== Rattus norvegicus Nfasc Neurofascin ==

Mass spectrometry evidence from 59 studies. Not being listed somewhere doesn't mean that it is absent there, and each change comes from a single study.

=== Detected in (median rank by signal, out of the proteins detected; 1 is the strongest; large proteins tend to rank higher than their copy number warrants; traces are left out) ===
- lateral septum; no. 130 of 3800 (1 study)
- medial prefrontal cortex; no. 160 of 4500 (1 study)
- frontal cortex; no. 220 of 5800 (2 studies, 190 to 250)
- medial amygdala; no. 200 of 4500 (1 study)
- neocortex; no. 190 of 3300 (1 study)
- hippocampus; no. 220 of 4000 (11 studies, middle half 190 to 380)
- trigeminal ganglion; no. 280 of 4800 (1 study)
- nucleus accumbens; no. 310 of 5900 (2 studies, 130 to 500)
- spinal cord; no. 410 of 5500 (4 studies, 340 to 600)
- cerebral cortex; no. 340 of 3900 (1 study)
- visual cortex; no. 240 of 1900 (1 study)
- neurointermediate lobe of pituitary; no. 640 of 7400 (2 studies, 490 to 800)
- cerebellar white matter; no. 540 of 4900 (1 study)
- brain; no. 450 of 3200 (9 studies, middle half 360 to 530)
- cerebellum molecular layer; no. 610 of 5100 (1 study)
- oligodendrocyte precursor cells; no. 610 of 3400 (1 study)
- spinal dorsal horn; no. 430 of 1700 (1 study)
- retina; no. 310 of 690 (1 study)
- cerebrospinal fluid; no. 350 of 730 (2 studies, 250 to 440)
- cortical neurons; no. 1100 of 3300 (2 studies, 800 to 1400)
- cochlea; no. 1100 of 2000 (1 study)
- INS-1 832/13 cells; no. 1400 of 3200 (1 study)
- INS-1 cells; no. 1900 of 5000 (1 study)
- heart primordium; no. 3000 of 7200 (1 study)
- INS-1E cells; no. 4000 of 10000 (1 study)
- cultured neuronal cells; no. 3600 of 6300 (1 study)

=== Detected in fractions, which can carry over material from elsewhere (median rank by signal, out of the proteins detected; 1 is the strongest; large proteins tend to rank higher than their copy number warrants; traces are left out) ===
- prefrontal cortex, synaptosomes; no. 61 of 1800 (1 study)
- frontal cortex, synaptosomes; no. 140 of 6700 (1 study)
- cortical neurons, cell surface; no. 65 of 830 (1 study)
- hippocampus, synaptoneurosomes; no. 140 of 3800 (1 study)
- striatum, membranes; no. 170 of 2400 (1 study)
- hippocampus, synaptosomes; no. 170 of 2100 (1 study)
- prefrontal cortex, non-synaptic mitochondria; no. 160 of 960 (1 study)
- prefrontal cortex, synaptosol; no. 180 of 850 (1 study)
- cultured neurons, membranes; no. 460 of 2300 (1 study)
- brain, synaptic vesicles; no. 590 of 2300 (2 studies, 370 to 810)
- cultured neuronal cells, culture medium; no. 850 of 2900 (1 study)
- INS-1E cells, nucleus; no. 1900 of 9300 (1 study)

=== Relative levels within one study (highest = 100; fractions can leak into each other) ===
- brain 100
- fractions of INS-1E cells: nucleus 100, membranes 36, whole 29, cytoplasm 3

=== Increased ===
- VAMP7 knockout vs wild type [secreted proteins in the culture medium of rat PC12 cells]: 4.1x (n=3)

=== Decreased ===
- thapsigargin 200 nM (16 h) vs untreated [rat INS-1E insulinoma cells]: 2.1x (n=2)
- thapsigargin 200 nM (24 h) vs untreated [rat INS-1E insulinoma cells]: 1.9x (n=2)

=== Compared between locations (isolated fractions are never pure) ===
- synaptic vesicle fraction vs synaptosome fraction [Rattus norvegicus brain]: 2.4x lower (n=3)
- brain vs liver [Rattus norvegicus]: quantified only in brain (n=3)
- cytoplasm vs total lysate [Rattus norvegicus INS-1E cells]: 15x lower (n=3)
- nucleus vs total lysate [Rattus norvegicus INS-1E cells]: 3.3x higher (n=3)
- liver vs brain [Rattus norvegicus]: 7.1x lower (n=8, technical repeats)